## sir – Solyc11g065620.2.1 Sulfite reductase (AHRD V3.3 *** H6WYS2_SOLLC) in Solanum lycopersicum

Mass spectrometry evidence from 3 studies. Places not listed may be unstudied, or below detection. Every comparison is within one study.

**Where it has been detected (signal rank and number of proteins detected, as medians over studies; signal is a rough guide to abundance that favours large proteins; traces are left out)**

leaf  #61 of 2100 (1 study)
stamen  #210 of 2100 (1 study)
pollen  #850 of 2800 (1 study)